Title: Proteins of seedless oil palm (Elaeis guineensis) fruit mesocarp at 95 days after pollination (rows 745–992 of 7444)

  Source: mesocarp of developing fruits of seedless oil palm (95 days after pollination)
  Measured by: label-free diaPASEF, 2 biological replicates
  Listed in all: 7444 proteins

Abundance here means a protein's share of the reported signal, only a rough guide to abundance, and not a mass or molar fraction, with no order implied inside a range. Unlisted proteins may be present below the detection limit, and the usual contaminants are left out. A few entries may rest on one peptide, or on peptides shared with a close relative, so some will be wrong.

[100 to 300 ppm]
Gene or accession	Description
ncbi_105032005	XP_010904622.1 eukaryotic translation initiation factor
ncbi_105032045	XP_010904686.2 dihydropyrimidinase isoform X1
ncbi_105032092	XP_010904747.1 60S ribosomal protein L30
ncbi_105032121	XP_010904780.1 uncharacterized GPI-anchored protein At4g28100
ncbi_105032412	XP_010905161.1 40S ribosomal protein S8
ncbi_105032416	XP_010905165.1 60S ribosomal protein L32-1
ncbi_105032459	XP_010905215.1 probable linoleate 9S-lipoxygenase 4
ncbi_105032648	XP_010905450.1 flowering locus K homology domain
ncbi_105032691	XP_010905506.1 U6 snRNA-associated Sm-like protein LSm6
ncbi_105032917	XP_010905806.1 NADH dehydrogenase [ubiquinone] 1 alpha subcomplex subunit 13-B
ncbi_105032941	XP_029116999.1 glutathione reductase, cytosolic isoform X1
ncbi_105032967	XP_010905877.1 mitochondrial import inner membrane translocase subunit TIM22-4
ncbi_105033006	XP_010905922.1 protein WEAK CHLOROPLAST MOVEMENT UNDER BLUE LIGHT 1 isoform X1
ncbi_105033083	XP_010906039.1 histone H1
ncbi_105033208	XP_010906199.1 protein DEK isoform X1
ncbi_105033247	XP_010906269.1 subtilisin-like protease SBT1.7
ncbi_105033297	XP_010906336.1 proteasome subunit alpha type-1
ncbi_105033352	XP_019702175.1 cysteine proteinase inhibitor 12
ncbi_105033392	XP_010906459.1 cysteine synthase
ncbi_105033408	XP_010906487.1 chlorophyll a-b binding protein 6, chloroplastic
ncbi_105033489	XP_010906622.1 monocopper oxidase-like protein SKU5
ncbi_105033490	XP_019708758.1 nascent polypeptide-associated complex subunit alpha, muscle-specific form isoform X1
ncbi_105033617	XP_019702264.1 glycolipid transfer protein 1-like
ncbi_105033741	XP_019702320.1 isocitrate dehydrogenase
ncbi_105033755	XP_010906967.1 subtilisin-like protease SBT1.2
ncbi_105033803	XP_010907028.1 UDP-glycosyltransferase 86A1
ncbi_105033948	XP_010907235.1 40S ribosomal protein S8
ncbi_105033964	XP_010907251.1 glucan endo-1,3-beta-glucosidase
ncbi_105033970	XP_010907269.1 phospholipase D alpha 1
ncbi_105034903	XP_010908531.1 high mobility group B protein 1
ncbi_105035044	XP_010908741.1 histone deacetylase HDT2
ncbi_105035113	XP_029117669.1 BEACH domain-containing protein C2 isoform X1
ncbi_105035360	XP_010909212.1 selenoprotein F
ncbi_105035371	XP_010909223.1 fructokinase-1
ncbi_105035375	XP_010909225.1 5-methyltetrahydropteroyltriglutamate--homocysteine methyltransferase 1
ncbi_105035389	XP_010909242.1 proteasome subunit beta type-4
ncbi_105035407	XP_010909261.1 ferredoxin-2, mitochondrial
ncbi_105035417	XP_010909269.1 probable polygalacturonase
ncbi_105035476	XP_010909345.1 protein HGV2 isoform X1
ncbi_105035653	XP_010909580.1 heavy metal-associated isoprenylated plant protein 39
ncbi_105035723	XP_010909694.1 syntaxin-71
ncbi_105035941	XP_010909959.1 thylakoid lumenal 16.5 kDa protein, chloroplastic isoform X1
ncbi_105035984	XP_010910012.1 chalcone--flavonone isomerase
ncbi_105036218	XP_010910285.1 serine carboxypeptidase-like 35
ncbi_105036427	XP_010910498.1 phospholipase SGR2 isoform X1
ncbi_105036768	XP_029119391.1 vesicle transport v-SNARE 13
ncbi_105036907	XP_010910930.1 mannose-specific lectin-like
ncbi_105037121	XP_019703318.1 glyoxylate/succinic semialdehyde reductase 1
ncbi_105037531	XP_010911487.2 putative receptor protein kinase ZmPK1
ncbi_105037604	XP_010911576.1 PITH domain-containing protein 1 isoform X1
ncbi_105037948	XP_010911889.1 bifunctional aspartate aminotransferase and glutamate/aspartate-prephenate aminotransferase isoform X1
ncbi_105037992	XP_010911946.1 glycine-rich RNA-binding protein RZ1A
ncbi_105038164	XP_010912178.1 lamin-like protein
ncbi_105038225	XP_019702685.1 copper transport protein ATX1 isoform X2
ncbi_105038261	XP_029118362.1 beta-fructofuranosidase, insoluble isoenzyme 4-like
ncbi_105038291	XP_010912354.1 ubiquitin-conjugating enzyme E2 variant 1D
ncbi_105038385	XP_010912480.1 V-type proton ATPase 16 kDa proteolipid subunit
ncbi_105038431	XP_010912545.1 isocitrate dehydrogenase
ncbi_105038468	XP_010912576.1 dihydrolipoyllysine-residue acetyltransferase component 5 of pyruvate dehydrogenase complex, chloroplastic
ncbi_105038502	XP_010912627.1 alcohol dehydrogenase 3
ncbi_105038588	XP_010912738.1 2-dehydro-3-deoxyphosphooctonate aldolase
ncbi_105038811	XP_010913019.3 gamma carbonic anhydrase-like 2, mitochondrial
ncbi_105039239	XP_010913619.1 RNA-binding protein with multiple splicing 2
ncbi_105039365	XP_010913808.1 glucan endo-1,3-beta-glucosidase 6
ncbi_105039489	XP_010913956.1 glycerophosphodiester phosphodiesterase GDPDL4
ncbi_105039501	XP_010913971.1 fumarylacetoacetase
ncbi_105039566	XP_010914059.1 tetraspanin-8
ncbi_105039660	XP_029118714.1 uncharacterized protein LOC105039660 isoform X1
ncbi_105039799	XP_010914377.1 NADH dehydrogenase [ubiquinone] 1 alpha subcomplex subunit 8-B
ncbi_105039870	XP_010914484.1 60S ribosomal protein L18-3
ncbi_105039925	XP_010914552.1 dihydrolipoyl dehydrogenase 2, chloroplastic
ncbi_105039929	XP_029118798.1 serine/threonine-protein phosphatase 4 regulatory subunit 3 isoform X1
ncbi_105039995	XP_019703921.2 psbP domain-containing protein 1, chloroplastic isoform X1
ncbi_105040119	XP_010914803.1 pectin acetylesterase 10 isoform X1
ncbi_105040212	XP_010914941.1 probable histone H2A variant 3
ncbi_105040299	XP_010915070.1 ATP synthase subunit d, mitochondrial
ncbi_105040401	XP_010915212.1 probable 3-hydroxyisobutyrate dehydrogenase-like 1, mitochondrial
ncbi_105040572	XP_010915456.3 ras-related protein RABB1c
ncbi_105040641	XP_010915565.1 prefoldin subunit 6 isoform X1
ncbi_105040670	XP_010915619.1 protein trichome birefringence-like 40
ncbi_105040716	XP_010915675.1 rhodanese-like domain-containing protein 4, chloroplastic
ncbi_105040726	XP_010915685.3 LOW QUALITY PROTEIN: hydroquinone glucosyltransferase-like
ncbi_105040848	XP_010915873.1 chaperone protein ClpB1
ncbi_105040877	XP_010915919.1 60S ribosomal protein L27-3
ncbi_105041016	XP_010916100.1 aspartic proteinase oryzasin-1 isoform X1
ncbi_105041172	XP_010916331.1 LOW QUALITY PROTEIN: cyclic phosphodiesterase
ncbi_105041223	XP_010916393.1 endonuclease 4
ncbi_105041396	XP_010916666.1 aspartyl protease 25
ncbi_105041418	XP_010916694.1 GEM-like protein 1
ncbi_105041659	XP_010906569.2 40S ribosomal protein S16
ncbi_105041905	XP_010917276.1 universal stress protein PHOS32
ncbi_105042009	XP_010917408.1 KH domain-containing protein At4g18375
ncbi_105042254	XP_010917690.1 glutathione S-transferase U17
ncbi_105042476	XP_010918014.1 UPF0678 fatty acid-binding protein-like protein At1g79260
ncbi_105042764	XP_010918382.1 serine carboxypeptidase-like 34
ncbi_105042820	XP_010918461.1 26S proteasome non-ATPase regulatory subunit 2 homolog A
ncbi_105042856	XP_010918501.2 probable beta-D-xylosidase 6
ncbi_105042861	XP_010918507.1 thylakoid lumenal 17.4 kDa protein, chloroplastic
ncbi_105043238	XP_010919010.1 40S ribosomal protein S17
ncbi_105043338	XP_019705610.1 ubiquitin fusion degradation protein 1 homolog
ncbi_105043607	XP_010919499.1 adenine phosphoribosyltransferase 1
ncbi_105043631	XP_010919545.1 ATP-dependent zinc metalloprotease FTSH 2, chloroplastic
ncbi_105043778	XP_010919772.1 RNA-binding KH domain-containing protein PEPPER
ncbi_105044023	XP_010920097.1 probable aquaporin PIP2-6
ncbi_105044080	XP_019705398.1 ferredoxin--NADP reductase, leaf isozyme, chloroplastic
ncbi_105044252	XP_010920378.1 aspartate aminotransferase, cytoplasmic
ncbi_105044283	XP_010920405.1 aquaporin PIP2-4 isoform X1
ncbi_105044297	XP_029120120.1 uncharacterized protein LOC105044297 isoform X1
ncbi_105044341	XP_010920502.1 eukaryotic translation initiation factor 3 subunit G
ncbi_105044468	XP_010920685.1 2-oxoglutarate dehydrogenase, mitochondrial
ncbi_105044501	XP_010920729.1 protein SLOW GREEN 1, chloroplastic
ncbi_105044716	XP_010921004.1 peptide-N4-(N-acetyl-beta-glucosaminyl)asparagine amidase A
ncbi_105044813	XP_010921134.1 expansin-A2
ncbi_105045030	XP_010921491.1 cytochrome c oxidase subunit 5C isoform X1
ncbi_105045049	XP_010921510.1 universal stress protein A-like protein
ncbi_105045117	XP_019706499.1 ATP-dependent Clp protease proteolytic subunit 5, chloroplastic
ncbi_105045174	XP_010921648.1 pectinesterase-like
ncbi_105045717	XP_010922387.1 ras-related protein RABE1c
ncbi_105045851	XP_010922576.1 clathrin heavy chain 1
ncbi_105046396	XP_010923269.1 glycine-rich RNA-binding protein RZ1C isoform X1
ncbi_105046417	XP_010923297.1 thioredoxin H2-2
ncbi_105046433	XP_010923320.2 LOW QUALITY PROTEIN: putative vesicle-associated membrane protein 726
ncbi_105046452	XP_010923349.1 centrosomal protein of 55 kDa
ncbi_105046559	XP_029120822.1 NADH dehydrogenase [ubiquinone] flavoprotein 2, mitochondrial isoform X1
ncbi_105046674	XP_010923633.1 peptidyl-prolyl cis-trans isomerase E
ncbi_105046700	XP_010923661.1 photosystem I reaction center subunit psaK, chloroplastic
ncbi_105046752	XP_029120880.1 LOW QUALITY PROTEIN: photosystem I reaction center subunit III, chloroplastic
ncbi_105046780	XP_010923803.1 probable glutathione S-transferase parA
ncbi_105046839	XP_010923875.1 glucan endo-1,3-beta-glucosidase 1
ncbi_105046875	XP_010923922.1 proteasome subunit beta type-7-B
ncbi_105046882	XP_010923930.1 protein LHCP TRANSLOCATION DEFECT
ncbi_105046968	XP_029120955.1 frataxin, mitochondrial isoform X1
ncbi_105047039	XP_010924125.1 DNA-binding protein DDB_G0278111
ncbi_105047114	XP_010924226.1 T-complex protein 1 subunit gamma
ncbi_105047184	XP_010924299.2 aspartic proteinase oryzasin-1
ncbi_105047244	XP_010924380.1 60S ribosomal protein L18a
ncbi_105047307	XP_010924482.1 RGG repeats nuclear RNA binding protein A
ncbi_105047374	XP_010924590.1 proline iminopeptidase isoform X1
ncbi_105047617	XP_010924916.1 RNA polymerase II transcriptional coactivator KELP
ncbi_105047626	XP_010924940.1 60S ribosomal protein L28-2
ncbi_105047627	XP_010924941.1 ras-related protein RIC1
ncbi_105047661	XP_010924995.1 WD-40 repeat-containing protein MSI4
ncbi_105047689	XP_010925033.1 V-type proton ATPase subunit C
ncbi_105047710	XP_029121157.1 mitochondrial outer membrane protein porin 1 isoform X1
ncbi_105047832	XP_010925231.1 uncharacterized protein At2g34160
ncbi_105047891	XP_010925314.1 46 kDa FK506-binding nuclear protein isoform X1
ncbi_105047922	XP_010925360.1 mitochondrial outer membrane protein porin 1
ncbi_105048236	XP_010925787.1 GDSL esterase/lipase At4g01130
ncbi_105048398	XP_010925994.1 18.1 kDa class I heat shock protein
ncbi_105048620	XP_010926280.1 annexin D2
ncbi_105048763	XP_010926512.1 uncharacterized protein LOC105048763 isoform X1
ncbi_105048882	XP_010926660.1 HMG-Y-related protein A
ncbi_105049264	XP_010927161.1 aspartate--tRNA ligase 2, cytoplasmic
ncbi_105049274	XP_010927174.1 biotin carboxylase 1, chloroplastic isoform X1
ncbi_105049561	XP_029121774.1 protein-L-isoaspartate O-methyltransferase isoform X1
ncbi_105049571	XP_010927573.1 succinate dehydrogenase [ubiquinone] iron-sulfur subunit 1, mitochondrial
ncbi_105049583	XP_010911012.2 isocitrate dehydrogenase
ncbi_105049749	XP_019707679.1 uncharacterized protein LOC105049749
ncbi_105049930	XP_010928035.3 ras-related protein RABB1c
ncbi_105050221	XP_010928455.1 60S ribosomal protein L6
ncbi_105050293	XP_010928555.1 succinate dehydrogenase subunit 7, mitochondrial isoform X1
ncbi_105050328	XP_010928603.1 aldehyde dehydrogenase family 2 member B7, mitochondrial
ncbi_105050384	XP_010928676.1 plasma membrane ATPase isoform X1
ncbi_105050571	XP_010928956.1 heme-binding-like protein At3g10130, chloroplastic
ncbi_105050642	XP_010929040.1 heterogeneous nuclear ribonucleoprotein A1
ncbi_105050691	XP_010929105.1 pyruvate dehydrogenase E1 component subunit alpha-1, mitochondrial isoform X1
ncbi_105050719	XP_010929145.1 NADP-dependent glyceraldehyde-3-phosphate dehydrogenase
ncbi_105050776	XP_010929230.1 probable protein phosphatase 2C 62 isoform X1
ncbi_105050966	XP_010929499.1 multiple organellar RNA editing factor 8, chloroplastic/mitochondrial
ncbi_105051182	XP_019708342.1 norbelladine 4'-O-methyltransferase
ncbi_105051270	XP_010929913.1 NADH dehydrogenase [ubiquinone] 1 beta subcomplex subunit 9
ncbi_105051595	XP_010930427.1 ras-related protein RABD1
ncbi_105051664	XP_010930497.1 cytochrome c
ncbi_105051703	XP_010930570.1 prohibitin-1, mitochondrial
ncbi_105051946	XP_010930902.1 protein RALF-like 34
ncbi_105052182	XP_010931218.1 uncharacterized protein LOC105052182 isoform X1
ncbi_105052187	XP_010931228.1 tropinone reductase homolog At5g06060
ncbi_105052293	XP_010931359.1 non-specific lipid-transfer protein 1 isoform X1
ncbi_105052357	XP_010931443.1 40S ribosomal protein S7
ncbi_105052542	XP_010931681.1 probable acylpyruvase FAHD1, mitochondrial
ncbi_105052571	XP_010931723.1 probable prefoldin subunit 2
ncbi_105052599	XP_010931759.1 GTP-binding protein SAR1A
ncbi_105052620	XP_010931785.2 pentatricopeptide repeat-containing protein At4g21065
ncbi_105053076	XP_010932403.1 ureidoglycolate hydrolase
ncbi_105053624	XP_010933173.1 uncharacterized protein LOC105053624
ncbi_105053704	XP_010933261.1 eukaryotic translation initiation factor 3 subunit J isoform X1
ncbi_105053904	XP_010933544.1 ATP synthase subunit delta', mitochondrial
ncbi_105053949	XP_010933598.1 ubiquitin carboxyl-terminal hydrolase 3
ncbi_105054080	XP_029123087.1 probable 6-phosphogluconolactonase 4, chloroplastic isoform X1
ncbi_105054261	XP_010934051.1 60S ribosomal protein L9
ncbi_105054275	XP_010934069.1 FAM10 family protein At4g22670
ncbi_105054287	XP_010934082.1 probable carboxylesterase 8
ncbi_105054453	XP_010934256.1 cyanate hydratase isoform X1
ncbi_105054770	XP_010934663.1 transketolase, chloroplastic
ncbi_105054822	XP_010934725.1 V-type proton ATPase subunit F
ncbi_105054827	XP_029123355.1 acetyl-coenzyme A carboxylase carboxyl transferase subunit alpha, chloroplastic
ncbi_105054931	XP_010934885.1 haloacid dehalogenase-like hydrolase domain-containing protein Sgpp
ncbi_105055013	XP_010935005.1 photosystem I reaction center subunit II, chloroplastic
ncbi_105055189	XP_010935241.1 uncharacterized protein LOC105055189
ncbi_105055472	XP_010935596.1 pyruvate kinase, cytosolic isozyme
ncbi_105055726	XP_010935980.2 uncharacterized protein LOC105055726
ncbi_105055940	XP_010936278.1 cyclase-associated protein 1
ncbi_105056093	XP_010936473.1 glycine-rich RNA-binding protein 2, mitochondrial isoform X1
ncbi_105056124	XP_010936500.1 eukaryotic translation initiation factor 5A
ncbi_105056147	XP_010936539.1 alpha-L-fucosidase 2 isoform X1
ncbi_105056168	XP_010936574.1 phosphoglycerate kinase, cytosolic
ncbi_105056275	XP_010936717.1 universal stress protein A-like protein
ncbi_105056791	XP_010937404.1 protein EXORDIUM-like 2
ncbi_105057440	XP_010938348.1 fumarate hydratase 1, mitochondrial
ncbi_105057444	XP_010938353.1 60S ribosomal protein L19-3
ncbi_105057625	XP_010938585.1 annexin D3
ncbi_105057764	XP_010938756.1 3-isopropylmalate dehydrogenase 2, chloroplastic
ncbi_105057969	XP_010939016.1 serine carboxypeptidase-like 18
ncbi_105058067	XP_010939148.1 LOW QUALITY PROTEIN: probable mitochondrial-processing peptidase subunit beta, mitochondrial
ncbi_105058083	XP_010939209.1 V-type proton ATPase subunit C isoform X1
ncbi_105058162	XP_010939298.1 FIP1[V]-like protein isoform X1
ncbi_105058308	XP_010939484.1 ATP-dependent zinc metalloprotease FTSH 6, chloroplastic
ncbi_105058863	XP_010940223.1 epidermal growth factor receptor substrate 15-like 1
ncbi_105058997	NP_001306846.1 stem-specific protein TSJT1-like
ncbi_105059042	XP_010940485.1 dihydroxy-acid dehydratase, chloroplastic
ncbi_105059098	XP_010940606.1 phenolic glucoside malonyltransferase 1
ncbi_105059307	AEZ00900.1 putative RNA recognition motif-containing protein, partial
ncbi_105059506	XP_010941128.1 uncharacterized protein LOC105059506
ncbi_105059554	XP_010941184.1 60S ribosomal protein L9
ncbi_105059570	XP_010941205.1 UMP-CMP kinase 4
ncbi_105059648	XP_010941330.1 SKP1-like protein 1
ncbi_105059686	XP_010941393.1 NADH dehydrogenase [ubiquinone] 1 beta subcomplex subunit 2
ncbi_105059689	XP_010941398.1 ATP-dependent zinc metalloprotease FTSH 1, chloroplastic
ncbi_105059699	XP_010941415.1 ubiquitin domain-containing protein DSK2a isoform X1
ncbi_105059764	XP_010941493.1 dihydrolipoyl dehydrogenase, mitochondrial
ncbi_105060109	XP_010942023.1 succinate dehydrogenase [ubiquinone] flavoprotein subunit, mitochondrial
ncbi_105060183	XP_010942095.1 uncharacterized protein LOC105060183
ncbi_105060307	XP_010942272.1 nitrile-specifier protein 5 isoform X1
ncbi_105060487	XP_010942517.1 nuclear transcription factor Y subunit C-6
ncbi_105060508	XP_010942547.1 vacuolar protein sorting-associated protein 32 homolog 2
ncbi_105060581	XP_010942657.1 LOW QUALITY PROTEIN: protein CURVATURE THYLAKOID 1D, chloroplastic
ncbi_105060815	XP_010942948.1 multiple organellar RNA editing factor 2, chloroplastic isoform X1
ncbi_105061057	XP_010943291.1 fasciclin-like arabinogalactan protein 2
ncbi_105061156	XP_010943417.1 5'-methylthioadenosine/S-adenosylhomocysteine nucleosidase 2 isoform X1
ncbi_105061169	XP_010943439.1 uncharacterized protein LOC105061169 isoform X1
ncbi_105061204	XP_029116569.1 uncharacterized protein LOC105061204
ncbi_105061405	XP_010943741.1 pyruvate dehydrogenase E1 component subunit beta-2, mitochondrial
ncbi_105061480	XP_010943832.1 elongation factor Tu, mitochondrial
ncbi_105061536	XP_010943916.1 ubiquitin domain-containing protein DSK2b isoform X1
ncbi_109505105	XP_019702647.1 cytochrome b-c1 complex subunit 8
ncbi_109505421	XP_019703464.1 uncharacterized protein LOC109505421
ncbi_12079415	YP_006073129.1 clp protease proteolytic subunit
ncbi_12079462	YP_006073100.1 photosystem II CP43 chlorophyll apoprotein